Importin subunit alpha (LOC100193437), Zea mays

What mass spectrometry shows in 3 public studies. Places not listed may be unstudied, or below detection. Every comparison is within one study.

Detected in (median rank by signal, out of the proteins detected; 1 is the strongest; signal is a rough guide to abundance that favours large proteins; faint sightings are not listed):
  root: no. 670 of 1200 (3 studies, 380 to 750)
  leaf: no. 840 of 1500 (1 study)

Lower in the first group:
  leaves of popcorn maize seedlings of the osmotic-tolerant inbred line 1824-2 | PEG osmotic stress vs control in tolerant line | quantified only in Tolerant control (n=3)
  leaves of popcorn maize seedlings of the osmotic-sensitive inbred line 1877-3 | PEG osmotic stress vs control in sensitive line | 4x (n=3)